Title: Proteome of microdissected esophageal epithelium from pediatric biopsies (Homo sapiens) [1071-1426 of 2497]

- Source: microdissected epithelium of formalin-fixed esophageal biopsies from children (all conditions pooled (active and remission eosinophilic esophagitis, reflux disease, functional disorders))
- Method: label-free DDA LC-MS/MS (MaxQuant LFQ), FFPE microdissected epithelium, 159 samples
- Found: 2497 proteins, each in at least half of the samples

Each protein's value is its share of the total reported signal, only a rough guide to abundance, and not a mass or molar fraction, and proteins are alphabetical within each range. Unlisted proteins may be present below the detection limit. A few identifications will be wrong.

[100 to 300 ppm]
- APEH – Acylamino-acid-releasing enzyme [P13798]
- ARPC5L – Actin-related protein 2/3 complex subunit 5-like protein [Q9BPX5]
- CCAR2 – Cell cycle and apoptosis regulator protein 2 [Q8N163]
- COA3 – Cytochrome c oxidase assembly factor 3 homolog, mitochondrial [Q9Y2R0]
- COX6A1 – Cytochrome c oxidase subunit 6A1, mitochondrial [P12074]
- COX6B1 – Cytochrome c oxidase subunit 6B1 [P14854]
- DNM2 – Dynamin-2 [P50570]
- EIF4E – Eukaryotic translation initiation factor 4E [P06730]
- FBL – rRNA 2'-O-methyltransferase fibrillarin [P22087]
- FTH1 – Ferritin heavy chain [P02794]
- FUS – RNA-binding protein FUS [P35637]
- FUT5/FUT3 – 4-galactosyl-N-acetylglucosaminide 3-alpha-L-fucosyltransferase FUT5 [Q11128]
- H1-10 – Histone H1.10 [Q92522]
- IFI16 – Gamma-interferon-inducible protein 16 [Q16666]
- NDUFB10 – NADH dehydrogenase [ubiquinone] 1 beta subcomplex subunit 10 [O96000]
- NSDHL – Sterol-4-alpha-carboxylate 3-dehydrogenase, decarboxylating [Q15738]
- NUCB1 – Nucleobindin-1 [Q02818]
- NUMA1 – Nuclear mitotic apparatus protein 1 [Q14980]
- PABPN1 – Polyadenylate-binding protein 2 [Q86U42]
- PPP1R9B – Neurabin-2 [Q96SB3]
- PSMB10 – Proteasome subunit beta type-10 [P40306]
- PSPC1 – Paraspeckle component 1 [Q8WXF1]
- RPRD1B – Regulation of nuclear pre-mRNA domain-containing protein 1B [Q9NQG5]
- SBDS – Ribosome maturation protein SBDS [Q9Y3A5]
- SCAMP2 – Secretory carrier-associated membrane protein 2 [O15127]
- SEC13 – Protein SEC13 homolog [P55735]
- SF3B2 – Splicing factor 3B subunit 2 [Q13435]
- SORD – Sorbitol dehydrogenase [Q00796]
- SRSF9 – Serine/arginine-rich splicing factor 9 [Q13242]
- TMED2 – Transmembrane emp24 domain-containing protein 2 [Q15363]

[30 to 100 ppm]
- AAAS – Aladin [Q9NRG9]
- ABCE1 – ATP-binding cassette sub-family E member 1 [P61221]
- ABHD14B – Putative protein-lysine deacylase ABHD14B [Q96IU4]
- ABI1 – Abl interactor 1 [Q8IZP0]
- ACADM – Medium-chain specific acyl-CoA dehydrogenase, mitochondrial [P11310]
- ACBD3 – Golgi resident protein GCP60 [Q9H3P7]
- ACOT11 – Acyl-coenzyme A thioesterase 11 [Q8WXI4]
- ACP1 – Low molecular weight phosphotyrosine protein phosphatase [P24666]
- ACP3 – Prostatic acid phosphatase [P15309]
- AFDN – Afadin [P55196]
- AKR1C1 – Aldo-keto reductase family 1 member C1 [Q04828]
- AP1G1 – AP-1 complex subunit gamma-1 [O43747]
- AP2A1 – AP-2 complex subunit alpha-1 [O95782]
- AP3D1 – AP-3 complex subunit delta-1 [O14617]
- APMAP – Adipocyte plasma membrane-associated protein [Q9HDC9]
- ARHGDIB – Rho GDP-dissociation inhibitor 2 [P52566]
- ASS1 – Argininosuccinate synthase [P00966]
- ATP5IF1 – ATPase inhibitor, mitochondrial [Q9UII2]
- ATP6V1B2 – V-type proton ATPase subunit B, brain isoform [P21281]
- ATP6V1F – V-type proton ATPase subunit F [Q16864]
- ATP6V1H – V-type proton ATPase subunit H [Q9UI12]
- BCKDHA – 2-oxoisovalerate dehydrogenase subunit alpha, mitochondrial [P12694]
- BRK1 – Protein BRICK1 [Q8WUW1]
- BSG – Basigin [P35613]
- BTF3L4 – Transcription factor BTF3 homolog 4 [Q96K17]
- BZW2 – eIF5-mimic protein 1 [Q9Y6E2]
- C4B – Complement C4-B [P0C0L5]
- CA1 – Carbonic anhydrase 1 [P00915]
- CA2 – Carbonic anhydrase 2 [P00918]
- CAB39 – Calcium-binding protein 39 [Q9Y376]
- CACYBP – Calcyclin-binding protein [Q9HB71]
- CALU – Calumenin [O43852]
- CAMK2D – Calcium/calmodulin-dependent protein kinase type II subunit delta [Q13557]
- CAPN14 – Calpain-14 [A8MX76]
- CAPNS2 – Calpain small subunit 2 [Q96L46]
- CAPRIN1 – Caprin-1 [Q14444]
- CAV1 – Caveolin-1 [Q03135]
- CC2D1A – Coiled-coil and C2 domain-containing protein 1A [Q6P1N0]
- CCDC6 – Coiled-coil domain-containing protein 6 [Q16204]
- CD74 – HLA class II histocompatibility antigen gamma chain [P04233]
- CD82 – CD82 antigen [P27701]
- CEACAM1 – Cell adhesion molecule CEACAM1 [P13688]
- CHD4 – Chromodomain-helicase-DNA-binding protein 4 [Q14839]
- CHMP2A – Charged multivesicular body protein 2a [O43633]
- CHP1 – Calcineurin B homologous protein 1 [Q99653]
- CLU – Clusterin [P10909]
- CLUH – Clustered mitochondria protein homolog [O75153]
- COPE – Coatomer subunit epsilon [O14579]
- COPS2 – COP9 signalosome complex subunit 2 [P61201]
- CORO1C – Coronin-1C [Q9ULV4]
- CP – Ceruloplasmin [P00450]
- CPPED1 – Serine/threonine-protein phosphatase CPPED1 [Q9BRF8]
- CRYAB – Alpha-crystallin B chain [P02511]
- CRYBG2 – Beta/gamma crystallin domain-containing protein 2 [Q8N1P7]
- CRYZ – Quinone oxidoreductase [Q08257]
- CSDE1 – Cold shock domain-containing protein E1 [O75534]
- CSK – Tyrosine-protein kinase CSK [P41240]
- CSNK2B – Casein kinase II subunit beta [P67870]
- CSTF2/CSTF2T – Cleavage stimulation factor subunit 2 [P33240]
- CTSC – Dipeptidyl peptidase 1 [P53634]
- CYB5B – Cytochrome b5 type B [O43169]
- CYB5R1 – NADH-cytochrome b5 reductase 1 [Q9UHQ9]
- CYP51A1 – Lanosterol 14-alpha demethylase [Q16850]
- CYRIB – CYFIP-related Rac1 interactor B [Q9NUQ9]
- DAZAP1 – DAZ-associated protein 1 [Q96EP5]
- DCTN1 – Dynactin subunit 1 [Q14203]
- DDB1 – DNA damage-binding protein 1 [Q16531]
- DDI2 – Protein DDI1 homolog 2 [Q5TDH0]
- DDRGK1 – DDRGK domain-containing protein 1 [Q96HY6]
- DDX21 – Nucleolar RNA helicase 2 [Q9NR30]
- DEK – Protein DEK [P35659]
- DERA – Deoxyribose-phosphate aldolase [Q9Y315]
- DHCR24 – Delta(24)-sterol reductase [Q15392]
- DHRS7 – Dehydrogenase/reductase SDR family member 7 [Q9Y394]
- DIAPH1 – Protein diaphanous homolog 1 [O60610]
- DLG1 – Disks large homolog 1 [Q12959]
- DNAJA1 – DnaJ homolog subfamily A member 1 [P31689]
- DNAJC8 – DnaJ homolog subfamily C member 8 [O75937]
- DNM1L – Dynamin-1-like protein [O00429]
- DPP3 – Dipeptidyl peptidase 3 [Q9NY33]
- DUOXA1 – Dual oxidase maturation factor 1 [Q1HG43]
- DYNC1LI2 – Cytoplasmic dynein 1 light intermediate chain 2 [O43237]
- DYNLRB1 – Dynein light chain roadblock-type 1 [Q9NP97]
- EDF1 – Endothelial differentiation-related factor 1 [O60869]
- EFTUD2 – 116 kDa U5 small nuclear ribonucleoprotein component [Q15029]
- EHBP1L1 – EH domain-binding protein 1-like protein 1 [Q8N3D4]
- EHD1 – EH domain-containing protein 1 [Q9H4M9]
- EHD4 – EH domain-containing protein 4 [Q9H223]
- EIF2AK2 – Interferon-induced, double-stranded RNA-activated protein kinase [P19525]
- EIF3I – Eukaryotic translation initiation factor 3 subunit I [Q13347]
- EIF3M – Eukaryotic translation initiation factor 3 subunit M [Q7L2H7]
- EIF4A2 – Eukaryotic initiation factor 4A-II [Q14240]
- EIF4A3 – Eukaryotic initiation factor 4A-III [P38919]
- ELOC – Elongin-C [Q15369]
- EMD – Emerin [P50402]
- ENSA – Alpha-endosulfine [O43768]
- EPB41L1 – Band 4.1-like protein 1 [Q9H4G0]
- EPB41L2 – Band 4.1-like protein 2 [O43491]
- EPHX2 – Bifunctional epoxide hydrolase 2 [P34913]
- ETF1 – Eukaryotic peptide chain release factor subunit 1 [P62495]
- EWSR1 – RNA-binding protein EWS [Q01844]
- FARSA – Phenylalanine--tRNA ligase alpha subunit [Q9Y285]
- FDXR – NADPH:adrenodoxin oxidoreductase, mitochondrial [P22570]
- FKBP9 – Peptidyl-prolyl cis-trans isomerase FKBP9 [O95302]
- FLII – Protein flightless-1 homolog [Q13045]
- FN1 – Fibronectin [P02751]
- FTL – Ferritin light chain [P02792]
- GAK – Cyclin-G-associated kinase [O14976]
- GALE – UDP-glucose 4-epimerase [Q14376]
- GALNT3 – Polypeptide N-acetylgalactosaminyltransferase 3 [Q14435]
- GART – Trifunctional purine biosynthetic protein adenosine-3 [P22102]
- GDPD3 – Lysophospholipase D GDPD3 [Q7L5L3]
- GFUS – GDP-L-fucose synthase [Q13630]
- GMDS – GDP-mannose 4,6 dehydratase [O60547]
- GNA13 – Guanine nucleotide-binding protein subunit alpha-13 [Q14344]
- GORASP2 – Golgi reassembly-stacking protein 2 [Q9H8Y8]
- GPD1L – Glycerol-3-phosphate dehydrogenase 1-like protein [Q8N335]
- GPX1 – Glutathione peroxidase 1 [P07203]
- GRB2 – Growth factor receptor-bound protein 2 [P62993]
- GSR – Glutathione reductase, mitochondrial [P00390]
- GTF2I – General transcription factor II-I [P78347]
- HINT2 – Adenosine 5'-monophosphoramidase HINT2 [Q9BX68]
- HLA-C – HLA class I histocompatibility antigen, C alpha chain [P10321]
- HLA-DRA – HLA class II histocompatibility antigen, DR alpha chain [P01903]
- HLA-DRB1 – HLA class II histocompatibility antigen, DRB1 beta chain [P01911]
- HM13 – Signal peptide peptidase [Q8TCT9]
- HMGA1 – High mobility group protein HMG-I/HMG-Y [P17096]
- HNRNPH2 – Heterogeneous nuclear ribonucleoprotein H2 [P55795]
- HPGD – 15-hydroxyprostaglandin dehydrogenase [NAD(+)] [P15428]
- HSPA4L – Heat shock 70 kDa protein 4L [O95757]
- HSPG2 – Basement membrane-specific heparan sulfate proteoglycan core protein [P98160]
- HSPH1 – Heat shock protein 105 kDa [Q92598]
- HUWE1 – E3 ubiquitin-protein ligase HUWE1 [Q7Z6Z7]
- IGHM – Immunoglobulin heavy constant mu [P01871]
- IGKV2D-29/IGKV2-29 – Immunoglobulin kappa variable 2D-29 [A0A075B6S2]
- IL36A – Interleukin-36 alpha [Q9UHA7]
- IMPA2 – Inositol monophosphatase 2 [O14732]
- IPO5 – Importin-5 [O00410]
- IRF6 – Interferon regulatory factor 6 [O14896]
- ITGB4 – Integrin beta-4 [P16144]
- ITIH2 – Inter-alpha-trypsin inhibitor heavy chain H2 [P19823]
- ITPA – Inosine triphosphate pyrophosphatase [Q9BY32]
- JPT1 – Jupiter microtubule associated homolog 1 [Q9UK76]
- KGD4 – Alpha-ketoglutarate dehydrogenase component 4 [P82909]
- KPNA6/KPNA5 – Importin subunit alpha-7 [O60684]
- KRAS – GTPase KRas [P01116]
- LAMTOR1 – Ragulator complex protein LAMTOR1 [Q6IAA8]
- LCN2 – Neutrophil gelatinase-associated lipocalin [P80188]
- LETM1 – Mitochondrial proton/calcium exchanger protein [O95202]
- LRBA – Lipopolysaccharide-responsive and beige-like anchor protein [P50851]
- LRRFIP1 – Leucine-rich repeat flightless-interacting protein 1 [Q32MZ4]
- LSM3 – U6 snRNA-associated Sm-like protein LSm3 [P62310]
- LUC7L2 – Putative RNA-binding protein Luc7-like 2 [Q9Y383]
- LUM – Lumican [P51884]
- LYPLA1 – Acyl-protein thioesterase 1 [O75608]
- MACROH2A2 – Core histone macro-H2A.2 [Q9P0M6]
- MAGOHB – Protein mago nashi homolog 2 [Q96A72]
- MANF – Mesencephalic astrocyte-derived neurotrophic factor [P55145]
- MAPK3 – Mitogen-activated protein kinase 3 [P27361]
- MAPRE1 – Microtubule-associated protein RP/EB family member 1 [Q15691]
- MARS1 – Methionine--tRNA ligase, cytoplasmic [P56192]
- MEAK7 – MTOR-associated protein MEAK7 [Q6P9B6]
- MGLL – Monoglyceride lipase [Q99685]
- MOB1B/MOB1A – MOB kinase activator 1B [Q7L9L4]
- MOGS – Mannosyl-oligosaccharide glucosidase [Q13724]
- MT-CO3 – Cytochrome c oxidase subunit 3 [P00414]
- MTDH – Protein LYRIC [Q86UE4]
- MUC1 – Mucin-1 [P15941]
- MYO1D – Unconventional myosin-Id [O94832]
- NANS – N-acetylneuraminate-9-phosphate synthase [Q9NR45]
- NAPRT – Nicotinate phosphoribosyltransferase [Q6XQN6]
- NBEAL2 – Neurobeachin-like protein 2 [Q6ZNJ1]
- NCKAP1 – Nck-associated protein 1 [Q9Y2A7]
- NDUFA6 – NADH dehydrogenase [ubiquinone] 1 alpha subcomplex subunit 6 [P56556]
- NDUFA9 – NADH dehydrogenase [ubiquinone] 1 alpha subcomplex subunit 9, mitochondrial [Q16795]
- NDUFB11 – NADH dehydrogenase [ubiquinone] 1 beta subcomplex subunit 11, mitochondrial [Q9NX14]
- NDUFB4 – NADH dehydrogenase [ubiquinone] 1 beta subcomplex subunit 4 [O95168]
- NDUFC2/NDUFC2-KCTD14 – NADH dehydrogenase [ubiquinone] 1 subunit C2 [O95298]
- NDUFS2 – NADH dehydrogenase [ubiquinone] iron-sulfur protein 2, mitochondrial [O75306]
- NECTIN4 – Nectin-4 [Q96NY8]
- NIPSNAP3A – Protein NipSnap homolog 3A [Q9UFN0]
- NMES1 – Normal mucosa of esophagus-specific gene 1 protein [Q9C002]
- NMT1 – Glycylpeptide N-tetradecanoyltransferase 1 [P30419]
- NNT – NAD(P) transhydrogenase, mitochondrial [Q13423]
- NOP56 – Nucleolar protein 56 [O00567]
- NOP58 – Nucleolar protein 58 [Q9Y2X3]
- NSF – Vesicle-fusing ATPase [P46459]
- NUP93 – Nuclear pore complex protein Nup93 [Q8N1F7]
- NUTF2 – Nuclear transport factor 2 [P61970]
- OXSR1 – Serine/threonine-protein kinase OSR1 [O95747]
- PACSIN2 – Protein kinase C and casein kinase substrate in neurons protein 2 [Q9UNF0]
- PADI1 – Protein-arginine deiminase type-1 [Q9ULC6]
- PAFAH1B1 – Platelet-activating factor acetylhydrolase IB subunit beta [P43034]
- PAFAH1B3 – Platelet-activating factor acetylhydrolase IB subunit alpha1 [Q15102]
- PARP1 – Poly [ADP-ribose] polymerase 1 [P09874]
- PCYOX1 – Prenylcysteine oxidase 1 [Q9UHG3]
- PDCD10 – Programmed cell death protein 10 [Q9BUL8]
- PDCD5 – Programmed cell death protein 5 [O14737]
- PDLIM2 – PDZ and LIM domain protein 2 [Q96JY6]
- PFDN6 – Prefoldin subunit 6 [O15212]
- PGM1 – Phosphoglucomutase-1 [P36871]
- PICALM – Phosphatidylinositol-binding clathrin assembly protein [Q13492]
- PIGR – Polymeric immunoglobulin receptor [P01833]
- PIN1 – Peptidyl-prolyl cis-trans isomerase NIMA-interacting 1 [Q13526]
- PITPNA – Phosphatidylinositol transfer protein alpha isoform [Q00169]
- PITRM1 – Presequence protease, mitochondrial [Q5JRX3]
- PKP2 – Plakophilin-2 [Q99959]
- PLCD1 – 1-phosphatidylinositol 4,5-bisphosphate phosphodiesterase delta-1 [P51178]
- PMPCA – Mitochondrial-processing peptidase subunit alpha [Q10713]
- PPP1R12A – Protein phosphatase 1 regulatory subunit 12A [O14974]
- PPP1R7 – Protein phosphatase 1 regulatory subunit 7 [Q15435]
- PPP2R2A – Serine/threonine-protein phosphatase 2A 55 kDa regulatory subunit B alpha isoform [P63151]
- PPP4R1 – Serine/threonine-protein phosphatase 4 regulatory subunit 1 [Q8TF05]
- PRKAR2A – cAMP-dependent protein kinase type II-alpha regulatory subunit [P13861]
- PRPF8 – Pre-mRNA-processing-splicing factor 8 [Q6P2Q9]
- PSAP – Prosaposin [P07602]
- PSMB5 – Proteasome subunit beta type-5 [P28074]
- PSMB7 – Proteasome subunit beta type-7 [Q99436]
- PSMD14 – 26S proteasome non-ATPase regulatory subunit 14 [O00487]
- PSMD8 – 26S proteasome non-ATPase regulatory subunit 8 [P48556]
- PSME3 – Proteasome activator complex subunit 3 [P61289]
- PTBP3 – Polypyrimidine tract-binding protein 3 [O95758]
- PTGR1 – Prostaglandin reductase 1 [Q14914]
- PTPA – Serine/threonine-protein phosphatase 2A activator [Q15257]
- RAB27B – Ras-related protein Rab-27B [O00194]
- RAB35 – Ras-related protein Rab-35 [Q15286]
- RAB3D – Ras-related protein Rab-3D [O95716]
- RAB5C – Ras-related protein Rab-5C [P51148]
- RAB8A – Ras-related protein Rab-8A [P61006]
- RABGGTA – Geranylgeranyl transferase type-2 subunit alpha [Q92696]
- RANBP2 – E3 SUMO-protein ligase RanBP2 [P49792]
- RANGAP1 – Ran GTPase-activating protein 1 [P46060]
- RAP2B – Ras-related protein Rap-2b [P61225]
- RBBP4 – Histone-binding protein RBBP4 [Q09028]
- RCC2 – Protein RCC2 [Q9P258]
- RDX – Radixin [P35241]
- RHOG – Rho-related GTP-binding protein RhoG [P84095]
- RNPEP – Aminopeptidase B [Q9H4A4]
- RO60 – RNA-binding protein RO60 [P10155]
- RPA3 – Replication protein A 14 kDa subunit [P35244]
- RPL37A – Large ribosomal subunit protein eL43 [P61513]
- RSL1D1 – Ribosomal L1 domain-containing protein 1 [O76021]
- RTN3 – Reticulon-3 [O95197]
- RUVBL2 – RuvB-like 2 [Q9Y230]
- SEC23B – Protein transport protein Sec23B [Q15437]
- SEC24C – Protein transport protein Sec24C [P53992]
- SEC63 – Translocation protein SEC63 homolog [Q9UGP8]
- SEPTIN9 – Septin-9 [Q9UHD8]
- SERPINC1 – Antithrombin-III [P01008]
- SERPINF2 – Alpha-2-antiplasmin [P08697]
- SERPINH1 – Serpin H1 [P50454]
- SF3A1 – Splicing factor 3A subunit 1 [Q15459]
- SF3A3 – Splicing factor 3A subunit 3 [Q12874]
- SFXN1 – Sideroflexin-1 [Q9H9B4]
- SH3BGRL – Adapter SH3BGRL [O75368]
- SH3BGRL2 – SH3 domain-binding glutamic acid-rich-like protein 2 [Q9UJC5]
- SH3GLB2 – Endophilin-B2 [Q9NR46]
- SHMT1 – Serine hydroxymethyltransferase, cytosolic [P34896]
- SLC1A5 – Neutral amino acid transporter B(0) [Q15758]
- SLC25A13 – Electrogenic aspartate/glutamate antiporter SLC25A13, mitochondrial [Q9UJS0]
- SLC25A4 – ADP/ATP translocase 1 [P12235]
- SLC25A6 – ADP/ATP translocase 3 [P12236]
- SLC39A11 – Zinc transporter ZIP11 [Q8N1S5]
- SLC66A2 – Solute carrier family 66 member 2 [Q8N2U9]
- SMC1A – Structural maintenance of chromosomes protein 1A [Q14683]
- SNAP23 – Synaptosomal-associated protein 23 [O00161]
- SNRNP200 – U5 small nuclear ribonucleoprotein 200 kDa helicase [O75643]
- SNRNP70 – U1 small nuclear ribonucleoprotein 70 kDa [P08621]
- SNRPA – U1 small nuclear ribonucleoprotein A [P09012]
- SNRPB2 – U2 small nuclear ribonucleoprotein B'' [P08579]
- SNX3 – Sorting nexin-3 [O60493]
- SPINT1 – Kunitz-type protease inhibitor 1 [O43278]
- SPTLC1 – Serine palmitoyltransferase 1 [O15269]
- SRI – Sorcin [P30626]
- SRP68 – Signal recognition particle subunit SRP68 [Q9UHB9]
- SRRM2 – Serine/arginine repetitive matrix protein 2 [Q9UQ35]
- SSB – Lupus La protein [P05455]
- SSR3 – Translocon-associated protein subunit gamma [Q9UNL2]
- STAT3 – Signal transducer and activator of transcription 3 [A0A7I2V395]
- STIM1 – Stromal interaction molecule 1 [Q13586]
- STK24 – Serine/threonine-protein kinase 24 [Q9Y6E0]
- STOM – Stomatin [P27105]
- STRAP – Serine-threonine kinase receptor-associated protein [Q9Y3F4]
- STT3B – Dolichyl-diphosphooligosaccharide--protein glycosyltransferase subunit STT3B [Q8TCJ2]
- STX12 – Syntaxin-12 [Q86Y82]
- STX7 – Syntaxin-7 [O15400]
- SUCLG1 – Succinate--CoA ligase [ADP/GDP-forming] subunit alpha, mitochondrial [P53597]
- SUGT1 – Protein SGT1 homolog [Q9Y2Z0]
- SUPT16H – FACT complex subunit SPT16 [Q9Y5B9]
- SYNE2 – Nesprin-2 [Q8WXH0]
- SYTL1 – Synaptotagmin-like protein 1 [Q8IYJ3]
- TM9SF4 – Transmembrane 9 superfamily member 4 [Q92544]
- TMED4 – Transmembrane emp24 domain-containing protein 4 [Q7Z7H5]
- TMED7 – Transmembrane emp24 domain-containing protein 7 [Q9Y3B3]
- TMPRSS11B – Transmembrane protease serine 11B [Q86T26]
- TMPRSS11D – Transmembrane protease serine 11D [O60235]
- TNPO1 – Transportin-1 [Q92973]
- TOMM70 – Mitochondrial import receptor subunit TOM70 [O94826]
- TPP1 – Tripeptidyl-peptidase 1 [O14773]
- TPR – Nucleoprotein TPR [P12270]
- TPSAB1/TPSB2 – Tryptase alpha/beta-1 [Q15661]
- TRA2B – Transformer-2 protein homolog beta [P62995]
- TRAPPC3 – Trafficking protein particle complex subunit 3 [O43617]
- TRIM25 – E3 ubiquitin/ISG15 ligase TRIM25 [Q14258]
- TRIP10 – Cdc42-interacting protein 4 [Q15642]
- TUBB2A/TUBB2B – Tubulin beta-2A chain [Q13885]
- TXNL1 – Thioredoxin-like protein 1 [O43396]
- U2AF1 – Splicing factor U2AF 35 kDa subunit [Q01081]
- UBA7 – Ubiquitin-like modifier-activating enzyme 7 [P41226]
- UBAP2L – Ubiquitin-associated protein 2-like [Q14157]
- UBE2K – Ubiquitin-conjugating enzyme E2 K [P61086]
- UBXN1 – UBX domain-containing protein 1 [Q04323]
- UCHL3 – Ubiquitin carboxyl-terminal hydrolase isozyme L3 [P15374]
- UFC1 – Ubiquitin-fold modifier-conjugating enzyme 1 [Q9Y3C8]
- UFL1 – E3 UFM1-protein ligase 1 [O94874]
- UGGT1 – UDP-glucose:glycoprotein glucosyltransferase 1 [Q9NYU2]
- UGT1A7/UGT1A8/UGT1A9/… – UDP-glucuronosyltransferase 1A7 [Q9HAW7]
- UNC45A – Protein unc-45 homolog A [Q9H3U1]
- UQCRH/UQCRHL – Cytochrome b-c1 complex subunit 6, mitochondrial [P07919]
- USO1 – General vesicular transport factor p115 [O60763]
- USP14 – Ubiquitin carboxyl-terminal hydrolase 14 [P54578]
- VAPB – Vesicle-associated membrane protein-associated protein B/C [O95292]
- WASF2 – Actin-binding protein WASF2 [Q9Y6W5]
- XPNPEP1 – Xaa-Pro aminopeptidase 1 [Q9NQW7]
- ZNF207 – BUB3-interacting and GLEBS motif-containing protein ZNF207 [O43670]
- ZYX – Zyxin [Q15942]